# rpsT Small ribosomal subunit protein bS20, Pseudomonas aeruginosa

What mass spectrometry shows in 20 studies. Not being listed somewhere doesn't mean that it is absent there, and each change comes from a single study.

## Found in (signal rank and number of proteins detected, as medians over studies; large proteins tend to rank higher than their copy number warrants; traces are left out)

- intracellular in epithelial cells (Pseudomonas aeruginosa with Homo sapiens): #53 of 4200 (1 study)
- cultured cells (Pseudomonas aeruginosa with Pseudomonas phage phiKZ): #140 of 3000 (2 studies, 94 to 180)
- cultured cells: #200 of 2800 (15 studies, middle half 70 to 410)

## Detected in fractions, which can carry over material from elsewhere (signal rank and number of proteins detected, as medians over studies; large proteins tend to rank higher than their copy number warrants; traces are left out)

- cultured cells, membranes: #86 of 3600 (1 study)
- cultured cells, soluble fraction: #75 of 2200 (1 study)
- cultured cells, extracellular vesicles: #200 of 1200 (1 study)

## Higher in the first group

- oxaborole-resistant mutant 11 vs wild type — Pseudomonas aeruginosa cultured in LB medium to early stationary phase — 1.6x (n=4)
- nutrient-replete growth vs 48 h nitrogen starvation — Pseudomonas aeruginosa UCBPP-PA14 cells in MOPS minimal medium — 3.8x (n=4)
- 3 h vs 1 h of growth — Pseudomonas aeruginosa PA14 liquid cultures — 1.5x (n=4)
- 10 µM D3 vs DMSO — Pseudomonas aeruginosa PAO1 cells — 1.8x (n=4)

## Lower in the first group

- carbenicillin (4 h) vs untreated 4 h control — Pseudomonas aeruginosa clinical isolate LESB58 grown in cation-adjusted Mueller-Hinton broth — 1.6x (n=4)
- 6 h vs 1 h of growth — Pseudomonas aeruginosa PA14 liquid cultures — 6.2x (n=4)
- 10 h vs 1 h of growth — Pseudomonas aeruginosa PA14 liquid cultures — 4.8x (n=4)